## Macaca mulatta ADA2 Adenosine deaminase 2

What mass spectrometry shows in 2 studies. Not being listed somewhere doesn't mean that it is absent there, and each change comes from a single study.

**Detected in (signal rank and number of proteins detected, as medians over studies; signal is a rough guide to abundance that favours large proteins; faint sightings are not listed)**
  cerebrospinal fluid: rank 480 of 750 (1 study)
  kidney: rank 2700 of 5900 (1 study)
  spleen: rank 3800 of 6400 (1 study)
  cecum: rank 4000 of 6500 (1 study)
  hippocampus: rank 3800 of 5800 (1 study)
  pituitary gland: rank 4400 of 7200 (1 study)